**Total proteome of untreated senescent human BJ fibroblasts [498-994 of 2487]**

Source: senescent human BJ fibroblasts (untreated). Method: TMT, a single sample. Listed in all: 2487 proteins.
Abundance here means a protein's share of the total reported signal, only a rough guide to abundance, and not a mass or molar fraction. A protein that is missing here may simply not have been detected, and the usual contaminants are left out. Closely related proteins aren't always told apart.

gene	protein_name	share (%)
MAP2K2	Dual specificity mitogen-activated protein kinase kinase 2	0.026
RPS19	Small ribosomal subunit protein eS19	0.026
HSDL2	Hydroxysteroid dehydrogenase-like protein 2	0.026
RAB3GAP1	Rab3 GTPase-activating protein catalytic subunit	0.026
ATP13A1	Endoplasmic reticulum transmembrane helix translocase	0.025
ALDH9A1	4-trimethylaminobutyraldehyde dehydrogenase	0.025
PSME3	Proteasome activator complex subunit 3	0.025
PGRMC1	Membrane-associated progesterone receptor component 1	0.025
SCFD1	Sec1 family domain-containing protein 1	0.025
CYFIP1	Cytoplasmic FMR1-interacting protein 1	0.025
ECPAS	Proteasome adapter and scaffold protein ECM29	0.025
DLD	Dihydrolipoyl dehydrogenase, mitochondrial	0.025
HSD17B10	3-hydroxyacyl-CoA dehydrogenase type-2	0.025
USP5	Ubiquitin carboxyl-terminal hydrolase 5	0.025
VASP	Vasodilator-stimulated phosphoprotein	0.025
VDAC2	Non-selective voltage-gated ion channel VDAC2	0.025
RPS16	Small ribosomal subunit protein uS9	0.025
FHL2	Four and a half LIM domains protein 2	0.025
SERPINE2	Glia-derived nexin	0.025
ILF3	Interleukin enhancer-binding factor 3	0.025
TPM2	Tropomyosin beta chain	0.025
RPS9	Small ribosomal subunit protein uS4	0.025
PGRMC2	Membrane-associated progesterone receptor component 2	0.025
ANP32A	Acidic leucine-rich nuclear phosphoprotein 32 family member A	0.025
EHD4	EH domain-containing protein 4	0.025
PSMD7	26S proteasome non-ATPase regulatory subunit 7	0.024
TNPO1	Transportin-1	0.024
MAP2K3	Dual specificity mitogen-activated protein kinase kinase 3	0.024
LAMP1	Lysosome-associated membrane glycoprotein 1	0.024
AKAP12	A-kinase anchor protein 12	0.024
ACAA1	3-ketoacyl-CoA thiolase, peroxisomal	0.024
CAPRIN1	Caprin-1	0.024
GART	Trifunctional purine biosynthetic protein adenosine-3	0.024
COPB2	Coatomer subunit beta'	0.024
NAA10	N-alpha-acetyltransferase 10	0.024
MPRIP	Myosin phosphatase Rho-interacting protein	0.024
TMED7	Transmembrane emp24 domain-containing protein 7	0.024
PPP1R12A	Protein phosphatase 1 regulatory subunit 12A	0.024
RAP1A	Ras-related protein Rap-1A	0.023
PDLIM7	PDZ and LIM domain protein 7	0.023
LAP3	Cytosol aminopeptidase	0.023
TM9SF2	Transmembrane 9 superfamily member 2	0.023
SERPINB7	Serpin B7	0.023
CAPZA2	F-actin-capping protein subunit alpha-2	0.023
EIF4G1	Eukaryotic translation initiation factor 4 gamma 1	0.023
MOGS	Mannosyl-oligosaccharide glucosidase	0.023
ATP6V1A	V-type proton ATPase catalytic subunit A	0.023
ACO1	Cytoplasmic aconitate hydratase	0.023
RPS8	Small ribosomal subunit protein eS8	0.023
CD81	CD81 antigen	0.023
GNAS	Guanine nucleotide-binding protein G(s) subunit alpha isoforms XLas	0.022
G3BP1	Ras GTPase-activating protein-binding protein 1	0.022
CSE1L	Exportin-2	0.022
ARHGAP1	Rho GTPase-activating protein 1	0.022
FKBP7	Peptidyl-prolyl cis-trans isomerase FKBP7	0.022
HNRNPH2	Heterogeneous nuclear ribonucleoprotein H2	0.022
ERO1A	ERO1-like protein alpha	0.022
IGF2R	Cation-independent mannose-6-phosphate receptor	0.022
UFSP2	Ufm1-specific protease 2	0.022
NMT1	Glycylpeptide N-tetradecanoyltransferase 1	0.022
HLA-A	HLA class I histocompatibility antigen, A alpha chain	0.022
CAPN1	Calpain-1 catalytic subunit	0.022
APRT	Adenine phosphoribosyltransferase	0.022
SRP68	Signal recognition particle subunit SRP68	0.021
GOLGA3	Golgin subfamily A member 3	0.021
LIMA1	LIM domain and actin-binding protein 1	0.021
MAPK1	Mitogen-activated protein kinase 1	0.021
DBN1	Drebrin	0.021
SEC61A1	Protein transport protein Sec61 subunit alpha isoform 1	0.021
NT5C2	Cytosolic purine 5'-nucleotidase	0.021
USO1	General vesicular transport factor p115	0.021
CSPG4	Chondroitin sulfate proteoglycan 4	0.021
PDLIM1	PDZ and LIM domain protein 1	0.021
PSMB3	Proteasome subunit beta type-3	0.021
STX12	Syntaxin-12	0.021
GYS1	Glycogen [starch] synthase, muscle	0.021
PSMA3	Proteasome subunit alpha type-3	0.021
SHMT2	Serine hydroxymethyltransferase, mitochondrial	0.021
UBE2L3	Ubiquitin-conjugating enzyme E2 L3	0.021
PAFAH1B2	Platelet-activating factor acetylhydrolase IB subunit alpha2	0.021
HNRNPR	Heterogeneous nuclear ribonucleoprotein R	0.021
RAC1	Ras-related C3 botulinum toxin substrate 1	0.021
CSTB	Cystatin-B	0.021
GRHPR	Glyoxylate reductase/hydroxypyruvate reductase	0.02
PSMC2	26S proteasome regulatory subunit 7	0.02
ILK	Scaffold protein ILK	0.02
CNN1	Calponin-1	0.02
MAPK3	Mitogen-activated protein kinase 3	0.02
AKT1	RAC-alpha serine/threonine-protein kinase	0.02
THBS1	Thrombospondin-1	0.02
VAT1	Synaptic vesicle membrane protein VAT-1 homolog	0.02
SLC25A1	Tricarboxylate transport protein, mitochondrial	0.02
PSMD3	26S proteasome non-ATPase regulatory subunit 3	0.02
PABPC4	Polyadenylate-binding protein 4	0.02
NT5E	5'-nucleotidase	0.02
XPNPEP1	Xaa-Pro aminopeptidase 1	0.02
PHGDH	D-3-phosphoglycerate dehydrogenase	0.02
AHCY	Adenosylhomocysteinase	0.02
REXO2	Oligoribonuclease, mitochondrial	0.02
P3H1	Prolyl 3-hydroxylase 1	0.019
RECQL	ATP-dependent DNA helicase Q1	0.019
TARS1	Threonine--tRNA ligase 1, cytoplasmic	0.019
WARS1	Tryptophan--tRNA ligase, cytoplasmic	0.019
ADK	Adenosine kinase	0.019
CDH2	Cadherin-2	0.019
PEBP1	Phosphatidylethanolamine-binding protein 1	0.019
RDH10	Retinol dehydrogenase 10	0.019
PON2	Serum paraoxonase/arylesterase 2	0.019
RPL18A	Large ribosomal subunit protein eL20	0.019
GOLGB1	Golgin subfamily B member 1	0.019
UFL1	E3 UFM1-protein ligase 1	0.019
SEC63	Translocation protein SEC63 homolog	0.019
AK3	GTP:AMP phosphotransferase AK3, mitochondrial	0.019
GNB2	Guanine nucleotide-binding protein G(I)/G(S)/G(T) subunit beta-2	0.019
COLGALT1	Procollagen galactosyltransferase 1	0.019
NCEH1	Neutral cholesterol ester hydrolase 1	0.019
STRAP	Serine-threonine kinase receptor-associated protein	0.019
TPM1	Tropomyosin alpha-1 chain	0.019
PFKM	ATP-dependent 6-phosphofructokinase, muscle type	0.018
ITGAV	Integrin alpha-V	0.018
AK1	Adenylate kinase isoenzyme 1	0.018
PSMA7	Proteasome subunit alpha type-7	0.018
AKR1A1	Aldo-keto reductase family 1 member A1	0.018
ACOT7	Cytosolic acyl coenzyme A thioester hydrolase	0.018
PSMC6	26S proteasome regulatory subunit 10B	0.018
HUWE1	E3 ubiquitin-protein ligase HUWE1	0.018
PSMD12	26S proteasome non-ATPase regulatory subunit 12	0.018
ETF1	Eukaryotic peptide chain release factor subunit 1	0.018
NCKAP1	Nck-associated protein 1	0.018
PSME2	Proteasome activator complex subunit 2	0.018
TXNDC12	Thioredoxin domain-containing protein 12	0.018
RAB18	Ras-related protein Rab-18	0.018
SDHB	Succinate dehydrogenase [ubiquinone] iron-sulfur subunit, mitochondrial	0.018
COL12A1	Collagen alpha-1(XII) chain	0.018
ZYX	Zyxin	0.018
AP3D1	AP-3 complex subunit delta-1	0.018
GBP1	Guanylate-binding protein 1	0.018
RAB14	Ras-related protein Rab-14	0.018
PGLS	6-phosphogluconolactonase	0.018
FKBP3	Peptidyl-prolyl cis-trans isomerase FKBP3	0.018
OAT	Ornithine aminotransferase, mitochondrial	0.018
TARDBP	TAR DNA-binding protein 43	0.017
ABCC1	Multidrug resistance-associated protein 1	0.017
GM2A	Ganglioside GM2 activator	0.017
GNB1	Guanine nucleotide-binding protein G(I)/G(S)/G(T) subunit beta-1	0.017
TMED5	Transmembrane emp24 domain-containing protein 5	0.017
PTRH2	Peptidyl-tRNA hydrolase 2, mitochondrial	0.017
RAB6A	Ras-related protein Rab-6A	0.017
CTSC	Dipeptidyl peptidase 1	0.017
RAP1GDS1	Rap1 GTPase-GDP dissociation stimulator 1	0.017
DDB1	DNA damage-binding protein 1	0.017
SERPINE1	Plasminogen activator inhibitor 1	0.017
NARS1	Asparagine--tRNA ligase, cytoplasmic	0.017
MYDGF	Myeloid-derived growth factor	0.017
EIF3F	Eukaryotic translation initiation factor 3 subunit F	0.017
ARHGDIA	Rho GDP-dissociation inhibitor 1	0.017
ACAT1	Acetyl-CoA acetyltransferase, mitochondrial	0.017
SCRN1	Secernin-1	0.017
PPP1R7	Protein phosphatase 1 regulatory subunit 7	0.017
NNMT	Nicotinamide N-methyltransferase	0.017
BZW1	eIF5-mimic protein 2	0.017
SLC3A2	Amino acid transporter heavy chain SLC3A2	0.017
DLAT	Dihydrolipoyllysine-residue acetyltransferase component of pyruvate dehydrogenase complex, mitochondrial	0.017
RPL17	Large ribosomal subunit protein uL22	0.017
RAB3GAP2	Rab3 GTPase-activating protein non-catalytic subunit	0.017
RAB5B	Ras-related protein Rab-5B	0.017
KRT18	Keratin, type I cytoskeletal 18	0.017
FAM120A	Constitutive coactivator of PPAR-gamma-like protein 1	0.017
RRAS2	Ras-related protein R-Ras2	0.017
CKAP5	Cytoskeleton-associated protein 5	0.017
CHORDC1	Cysteine and histidine-rich domain-containing protein 1	0.017
NRBP1	Nuclear receptor-binding protein	0.016
SEC24D	Protein transport protein Sec24D	0.016
PREP	Prolyl endopeptidase	0.016
UBE2D3	Ubiquitin-conjugating enzyme E2 D3	0.016
RTCB	RNA-splicing ligase RtcB homolog	0.016
NANS	N-acetylneuraminate-9-phosphate synthase	0.016
DHX9	ATP-dependent RNA helicase A	0.016
NEK7	Serine/threonine-protein kinase Nek7	0.016
ALDH2	Aldehyde dehydrogenase, mitochondrial	0.016
HNRNPUL1	Heterogeneous nuclear ribonucleoprotein U-like protein 1	0.016
SARS1	Serine--tRNA ligase, cytoplasmic	0.016
PGM3	Phosphoacetylglucosamine mutase	0.016
BCAP31	B-cell receptor-associated protein 31	0.016
BID	BH3-interacting domain death agonist	0.016
IARS2	Isoleucine--tRNA ligase, mitochondrial	0.016
PSMA6	Proteasome subunit alpha type-6	0.016
SNX6	Sorting nexin-6	0.016
DCTN1	Dynactin subunit 1	0.016
IMPDH2	Inosine-5'-monophosphate dehydrogenase 2	0.016
DDX3X	ATP-dependent RNA helicase DDX3X	0.016
PSAT1	Phosphoserine aminotransferase	0.016
SNRNP200	U5 small nuclear ribonucleoprotein 200 kDa helicase	0.016
CDC37	Hsp90 co-chaperone Cdc37	0.016
EIF3L	Eukaryotic translation initiation factor 3 subunit L	0.016
ASPH	Aspartyl/asparaginyl beta-hydroxylase	0.016
APMAP	Adipocyte plasma membrane-associated protein	0.016
GALNT2	Polypeptide N-acetylgalactosaminyltransferase 2	0.016
ACTR1A	Alpha-centractin	0.016
ATP6V1B2	V-type proton ATPase subunit B, brain isoform	0.016
DNAJB4	DnaJ homolog subfamily B member 4	0.016
FDXR	NADPH:adrenodoxin oxidoreductase, mitochondrial	0.016
RPS10	Small ribosomal subunit protein eS10	0.016
SGTA	Small glutamine-rich tetratricopeptide repeat-containing protein alpha	0.016
MYBBP1A	Myb-binding protein 1A	0.016
ASAH1	Acid ceramidase	0.016
COPS4	COP9 signalosome complex subunit 4	0.016
PSMD8	26S proteasome non-ATPase regulatory subunit 8	0.016
UBE2I	SUMO-conjugating enzyme UBC9	0.015
SEC22B	Vesicle-trafficking protein SEC22b	0.015
CAST	Calpastatin	0.015
PMPCB	Mitochondrial-processing peptidase subunit beta	0.015
PRKAR2A	cAMP-dependent protein kinase type II-alpha regulatory subunit	0.015
BTF3	Transcription factor BTF3	0.015
PSMC1	26S proteasome regulatory subunit 4	0.015
FARP1	FERM, ARHGEF and pleckstrin domain-containing protein 1	0.015
ADPGK	ADP-dependent glucokinase	0.015
TMOD3	Tropomodulin-3	0.015
PTPN11	Tyrosine-protein phosphatase non-receptor type 11	0.015
NUTF2	Nuclear transport factor 2	0.015
PSMD14	26S proteasome non-ATPase regulatory subunit 14	0.015
RAB5A	Ras-related protein Rab-5A	0.015
SRP72	Signal recognition particle subunit SRP72	0.015
ARL1	ADP-ribosylation factor-like protein 1	0.015
PSMC4	26S proteasome regulatory subunit 6B	0.015
PFDN5	Prefoldin subunit 5	0.015
TFRC	Transferrin receptor protein 1	0.015
RAI14	Ankycorbin	0.015
POTEI	POTE ankyrin domain family member I	0.015
PDXK	Pyridoxal kinase	0.015
SRPRA	Signal recognition particle receptor subunit alpha	0.015
SCARB2	Lysosome membrane protein 2	0.015
IDH1	Isocitrate dehydrogenase [NADP] cytoplasmic	0.015
GBF1	Golgi-specific brefeldin A-resistance guanine nucleotide exchange factor 1	0.015
RPL27	Large ribosomal subunit protein eL27	0.015
RPL6	Large ribosomal subunit protein eL6	0.014
PPP2R2A	Serine/threonine-protein phosphatase 2A 55 kDa regulatory subunit B alpha isoform	0.014
RPL24	Large ribosomal subunit protein eL24	0.014
MFGE8	Lactadherin	0.014
TPD52L2	Tumor protein D54	0.014
RO60	RNA-binding protein RO60	0.014
PCBP3	Poly(rC)-binding protein 3	0.014
FKBP11	Peptidyl-prolyl cis-trans isomerase FKBP11	0.014
HIBADH	3-hydroxyisobutyrate dehydrogenase, mitochondrial	0.014
C1QBP	Complement component 1 Q subcomponent-binding protein, mitochondrial	0.014
FKBP14	Peptidyl-prolyl cis-trans isomerase FKBP14	0.014
LAMB2	Laminin subunit beta-2	0.014
MX1	Interferon-induced GTP-binding protein Mx1	0.014
CPPED1	Serine/threonine-protein phosphatase CPPED1	0.014
NDUFAB1	Acyl carrier protein, mitochondrial	0.014
REEP5	Receptor expression-enhancing protein 5	0.014
CDV3	Protein CDV3 homolog	0.014
HMGCL	Hydroxymethylglutaryl-CoA lyase, mitochondrial	0.014
ATXN10	Ataxin-10	0.014
PGM2	Phosphopentomutase	0.014
GNAQ	Guanine nucleotide-binding protein G(q) subunit alpha	0.014
USP9X	Ubiquitin carboxyl-terminal hydrolase 9X	0.014
ENG	Endoglin	0.014
ECE1	Endothelin-converting enzyme 1	0.014
PSMB7	Proteasome subunit beta type-7	0.014
ATP2B1	Plasma membrane calcium-transporting ATPase 1	0.014
MGST1	Microsomal glutathione S-transferase 1	0.014
CDK5RAP3	CDK5 regulatory subunit-associated protein 3	0.014
CUTA	Protein CutA	0.014
DARS1	Aspartate--tRNA ligase, cytoplasmic	0.014
RPL12	Large ribosomal subunit protein uL11	0.014
ARPC1A	Actin-related protein 2/3 complex subunit 1A	0.014
MYO1D	Unconventional myosin-Id	0.014
ME2	NAD-dependent malic enzyme, mitochondrial	0.014
COBLL1	Cordon-bleu protein-like 1	0.014
UCHL3	Ubiquitin carboxyl-terminal hydrolase isozyme L3	0.013
PARVA	Alpha-parvin	0.013
RPL5	Large ribosomal subunit protein uL18	0.013
EMC1	ER membrane protein complex subunit 1	0.013
EXOC4	Exocyst complex component 4	0.013
PSMD6	26S proteasome non-ATPase regulatory subunit 6	0.013
TMEM214	Transmembrane protein 214	0.013
COL6A2	Collagen alpha-2(VI) chain	0.013
KLC1	Kinesin light chain 1	0.013
S100A13	Protein S100-A13	0.013
RPL3	Large ribosomal subunit protein uL3	0.013
DDX3Y	ATP-dependent RNA helicase DDX3Y	0.013
EIF3I	Eukaryotic translation initiation factor 3 subunit I	0.013
ARF6	ADP-ribosylation factor 6	0.013
P3H4	Endoplasmic reticulum protein SC65	0.013
RPL35	Large ribosomal subunit protein uL29	0.013
RAB2A	Ras-related protein Rab-2A	0.013
RPL8	Large ribosomal subunit protein uL2	0.013
DGKA	Diacylglycerol kinase alpha	0.013
ARPC3	Actin-related protein 2/3 complex subunit 3	0.013
PVR	Poliovirus receptor	0.012
SEC24C	Protein transport protein Sec24C	0.012
PRKAR1A	cAMP-dependent protein kinase type I-alpha regulatory subunit	0.012
STOML2	Stomatin-like protein 2, mitochondrial	0.012
LAMC1	Laminin subunit gamma-1	0.012
SEC24A	Protein transport protein Sec24A	0.012
ARFGAP1	ADP-ribosylation factor GTPase-activating protein 1	0.012
OPA1	Dynamin-like GTPase OPA1, mitochondrial	0.012
ANP32B	Acidic leucine-rich nuclear phosphoprotein 32 family member B	0.012
WASHC4	WASH complex subunit 4	0.012
HNRNPAB	Heterogeneous nuclear ribonucleoprotein A/B	0.012
MRPS10	Small ribosomal subunit protein uS10m	0.012
ATP1B3	Sodium/potassium-transporting ATPase subunit beta-3	0.012
DAB2	Disabled homolog 2	0.012
TMX1	Thioredoxin-related transmembrane protein 1	0.012
IFIT1	Antiviral innate immune response effector IFIT1	0.012
NUMA1	Nuclear mitotic apparatus protein 1	0.012
FKBP8	Peptidyl-prolyl cis-trans isomerase FKBP8	0.012
SYNE1	Nesprin-1	0.012
IGF2BP2	Insulin-like growth factor 2 mRNA-binding protein 2	0.012
PYCARD	Apoptosis-associated speck-like protein containing a CARD	0.012
SEC23B	Protein transport protein Sec23B	0.012
H2AC4	Histone H2A type 1-B/E	0.012
GLUD1	Glutamate dehydrogenase 1, mitochondrial	0.012
EIF4G2	Eukaryotic translation initiation factor 4 gamma 2	0.012
HNRNPDL	Heterogeneous nuclear ribonucleoprotein D-like	0.012
EIF4G3	Eukaryotic translation initiation factor 4 gamma 3	0.012
MTPN	Myotrophin	0.012
ELAVL1	ELAV-like protein 1	0.012
ANP32E	Acidic leucine-rich nuclear phosphoprotein 32 family member E	0.012
ABCE1	ATP-binding cassette sub-family E member 1	0.011
PDHB	Pyruvate dehydrogenase E1 component subunit beta, mitochondrial	0.011
GLG1	Golgi apparatus protein 1	0.011
OGDH	2-oxoglutarate dehydrogenase complex component E1	0.011
HNRNPH3	Heterogeneous nuclear ribonucleoprotein H3	0.011
ECI2	Enoyl-CoA delta isomerase 2	0.011
FAHD2B	Oxaloacetate tautomerase FAHD2B, mitochondrial	0.011
COPS2	COP9 signalosome complex subunit 2	0.011
SELENOM	Selenoprotein M	0.011
GNS	N-acetylglucosamine-6-sulfatase	0.011
SACM1L	Phosphatidylinositol-3-phosphatase SAC1	0.011
SEL1L	Protein sel-1 homolog 1	0.011
GGH	Gamma-glutamyl hydrolase	0.011
RRM2B	Ribonucleoside-diphosphate reductase subunit M2 B	0.011
LMAN2L	VIP36-like protein	0.011
PSMA4	Proteasome subunit alpha type-4	0.011
IDH3B	Isocitrate dehydrogenase [NAD] subunit beta, mitochondrial	0.011
TM9SF4	Transmembrane 9 superfamily member 4	0.011
RPL23	Large ribosomal subunit protein uL14	0.011
SERPINB1	Leukocyte elastase inhibitor	0.011
ST13	Hsc70-interacting protein	0.011
COPS6	COP9 signalosome complex subunit 6	0.011
SH3BGRL	Adapter SH3BGRL	0.011
TMX3	Protein disulfide-isomerase TMX3	0.011
POFUT1	GDP-fucose protein O-fucosyltransferase 1	0.011
ABCD3	ATP-binding cassette sub-family D member 3	0.011
AGPS	Alkyldihydroxyacetonephosphate synthase, peroxisomal	0.011
NDUFS1	NADH-ubiquinone oxidoreductase 75 kDa subunit, mitochondrial	0.011
NPC2	NPC intracellular cholesterol transporter 2	0.011
PLOD3	Multifunctional procollagen lysine hydroxylase and glycosyltransferase LH3	0.011
FLII	Protein flightless-1 homolog	0.011
EIF5	Eukaryotic translation initiation factor 5	0.011
RHOB	Rho-related GTP-binding protein RhoB	0.011
PLXNB2	Plexin-B2	0.011
PACSIN2	Protein kinase C and casein kinase substrate in neurons protein 2	0.011
MLEC	Malectin	0.011
AKR7A2	Aflatoxin B1 aldehyde reductase member 2	0.011
POGLUT3	Protein O-glucosyltransferase 3	0.011
RPL19	Large ribosomal subunit protein eL19	0.011
INF2	Inverted formin-2	0.011
MME	Neprilysin	0.011
DAZAP1	DAZ-associated protein 1	0.011
RNPEP	Aminopeptidase B	0.011
MAN2B1	Lysosomal alpha-mannosidase	0.011
GSTM3	Glutathione S-transferase Mu 3	0.011
ARL8A	ADP-ribosylation factor-like protein 8A	0.011
AK2	Adenylate kinase 2, mitochondrial	0.011
LUM	Lumican	0.011
CLPTM1	Putative lipid scramblase CLPTM1	0.011
RNF213	E3 ubiquitin-protein ligase RNF213	0.011
EIF3B	Eukaryotic translation initiation factor 3 subunit B	0.011
MBOAT7	Membrane-bound acylglycerophosphatidylinositol O-acyltransferase MBOAT7	0.01
VAPA	Vesicle-associated membrane protein-associated protein A	0.01
LARS1	Leucine--tRNA ligase, cytoplasmic	0.01
HNRNPUL2	Heterogeneous nuclear ribonucleoprotein U-like protein 2	0.01
ADSL	Adenylosuccinate lyase	0.01
DHRS1	Dehydrogenase/reductase SDR family member 1	0.01
UBE2N	Ubiquitin-conjugating enzyme E2 N	0.01
SLFN5	Schlafen family member 5	0.01
LRPAP1	Alpha-2-macroglobulin receptor-associated protein	0.01
ACSL3	Fatty acid CoA ligase Acsl3	0.01
WASHC5	WASH complex subunit 5	0.01
ITGB5	Integrin beta-5	0.01
RPS20	Small ribosomal subunit protein uS10	0.01
FKBP2	Peptidyl-prolyl cis-trans isomerase FKBP2	0.01
SCPEP1	Retinoid-inducible serine carboxypeptidase	0.01
CD109	CD109 antigen	0.01
FUCA1	Tissue alpha-L-fucosidase	0.01
RANBP6	Ran-binding protein 6	0.01
PMPCA	Mitochondrial-processing peptidase subunit alpha	0.01
HSPE1	10 kDa heat shock protein, mitochondrial	0.01
API5	Apoptosis inhibitor 5	0.01
GLOD4	Glyoxalase domain-containing protein 4	0.01
LGALS3	Galectin-3	0.0099
UAP1	UDP-N-acetylhexosamine pyrophosphorylase	0.0098
RCN3	Reticulocalbin-3	0.0098
ACTR1B	Beta-centractin	0.0098
SURF4	Surfeit locus protein 4	0.0098
PTPN1	Tyrosine-protein phosphatase non-receptor type 1	0.0098
NUCB2	Nucleobindin-2	0.0098
EIF3M	Eukaryotic translation initiation factor 3 subunit M	0.0098
COL5A1	Collagen alpha-1(V) chain	0.0097
PRKRA	Interferon-inducible double-stranded RNA-dependent protein kinase activator A	0.0097
RPL14	Large ribosomal subunit protein eL14	0.0097
XPOT	Exportin-T	0.0097
RALA	Ras-related protein Ral-A	0.0097
AIFM1	Apoptosis-inducing factor 1, mitochondrial	0.0096
NAPA	Alpha-soluble NSF attachment protein	0.0096
DDAH1	N(G),N(G)-dimethylarginine dimethylaminohydrolase 1	0.0096
KPNA6	Importin subunit alpha-7	0.0095
USP14	Ubiquitin carboxyl-terminal hydrolase 14	0.0095
KPNA4	Importin subunit alpha-3	0.0095
FUCA2	Plasma alpha-L-fucosidase	0.0095
TOMM70	Mitochondrial import receptor subunit TOM70	0.0095
EIF2S1	Eukaryotic translation initiation factor 2 subunit 1	0.0095
COG2	Conserved oligomeric Golgi complex subunit 2	0.0094
FAH	Fumarylacetoacetase	0.0094
DRG2	Developmentally-regulated GTP-binding protein 2	0.0094
NAGK	N-acetyl-D-glucosamine kinase	0.0094
POR	NADPH--cytochrome P450 reductase	0.0094
PRKAG1	5'-AMP-activated protein kinase subunit gamma-1	0.0093
FAF2	FAS-associated factor 2	0.0093
NUP155	Nuclear pore complex protein Nup155	0.0093
STXBP2	Syntaxin-binding protein 2	0.0093
RPL23A	Large ribosomal subunit protein uL23	0.0093
ARL8B	ADP-ribosylation factor-like protein 8B	0.0093
MINPP1	Multiple inositol polyphosphate phosphatase 1	0.0093
GOPC	Golgi-associated PDZ and coiled-coil motif-containing protein	0.0093
TMEM43	Transmembrane protein 43	0.0092
SLC25A12	Electrogenic aspartate/glutamate antiporter SLC25A12, mitochondrial	0.0092
KPNA3	Importin subunit alpha-4	0.0092
CD248	Endosialin	0.0092
RPS3A	Small ribosomal subunit protein eS1	0.0092
STXBP1	Syntaxin-binding protein 1	0.0092
EIF1	Eukaryotic translation initiation factor 1	0.0092
TRIOBP	TRIO and F-actin-binding protein	0.0091
SH3KBP1	SH3 domain-containing kinase-binding protein 1	0.0091
ALDH1L2	Mitochondrial 10-formyltetrahydrofolate dehydrogenase	0.0091
EGFR	Epidermal growth factor receptor	0.0091
DNAJC3	DnaJ homolog subfamily C member 3	0.0091
ESYT2	Extended synaptotagmin-2	0.009
DCTN2	Dynactin subunit 2	0.009
LMAN1	Protein ERGIC-53	0.009
PSMB1	Proteasome subunit beta type-1	0.009
P3H3	Prolyl 3-hydroxylase 3	0.009
SAE1	SUMO-activating enzyme subunit 1	0.0089
ARFGEF1	Brefeldin A-inhibited guanine nucleotide-exchange protein 1	0.0089
SPAG9	C-Jun-amino-terminal kinase-interacting protein 4	0.0089
UACA	Uveal autoantigen with coiled-coil domains and ankyrin repeats	0.0089
TES	Testin	0.0089
PIN1	Peptidyl-prolyl cis-trans isomerase NIMA-interacting 1	0.0088
SBDS	Ribosome maturation protein SBDS	0.0088
AP1M1	AP-1 complex subunit mu-1	0.0088
CERCAM	Inactive glycosyltransferase 25 family member 3	0.0088
BAG2	BAG family molecular chaperone regulator 2	0.0088
MTOR	Serine/threonine-protein kinase mTOR	0.0087
TMEM263	Transmembrane protein 263	0.0087
METAP1	Methionine aminopeptidase 1	0.0087
CD151	CD151 antigen	0.0087
RETSAT	All-trans-retinol 13,14-reductase	0.0086
ATP5MG	ATP synthase F(0) complex subunit g, mitochondrial	0.0086
MIF	Macrophage migration inhibitory factor	0.0086
SIL1	Nucleotide exchange factor SIL1	0.0086
MMS19	MMS19 nucleotide excision repair protein homolog	0.0085
GMPS	GMP synthase [glutamine-hydrolyzing]	0.0085
FN1	Fibronectin	0.0085
VDAC3	Non-selective voltage-gated ion channel VDAC3	0.0085
STAU1	Double-stranded RNA-binding protein Staufen homolog 1	0.0085
MON2	Protein MON2 homolog	0.0084
DYNC1LI2	Cytoplasmic dynein 1 light intermediate chain 2	0.0084
ACOT9	Acyl-coenzyme A thioesterase 9, mitochondrial	0.0084
TRIM28	Transcription intermediary factor 1-beta	0.0084
KANK2	KN motif and ankyrin repeat domain-containing protein 2	0.0084
PSMB4	Proteasome subunit beta type-4	0.0083
ALG5	Dolichyl-phosphate beta-glucosyltransferase	0.0083
OSBP	Oxysterol-binding protein 1	0.0083
ARFGEF2	Brefeldin A-inhibited guanine nucleotide-exchange protein 2	0.0083
MEMO1	Protein MEMO1	0.0083
ATP5MF	ATP synthase F(0) complex subunit f, mitochondrial	0.0083
ANKFY1	Rabankyrin-5	0.0083
PSMA5	Proteasome subunit alpha type-5	0.0083
MOXD1	DBH-like monooxygenase protein 1	0.0083
ATP6V1H	V-type proton ATPase subunit H	0.0082
HMGB1	High mobility group protein B1	0.0082
MPDU1	Mannose-P-dolichol utilization defect 1 protein	0.0081
TFG	Protein TFG	0.0081
NAXE	NAD(P)H-hydrate epimerase	0.0081
RPL11	Large ribosomal subunit protein uL5	0.0081
MAPK14	Mitogen-activated protein kinase 14	0.0081
TXN2	Thioredoxin, mitochondrial	0.0081
HNRNPD	Heterogeneous nuclear ribonucleoprotein D0	0.008
CYP51A1	Lanosterol 14-alpha demethylase	0.008
POGLUT1	Protein O-glucosyltransferase 1	0.008
FLOT2	Flotillin-2	0.008
ATP5PB	ATP synthase peripheral stalk subunit b, mitochondrial	0.008
CYB5R1	NADH-cytochrome b5 reductase 1	0.0079
NUDT21	Cleavage and polyadenylation specificity factor subunit 5	0.0079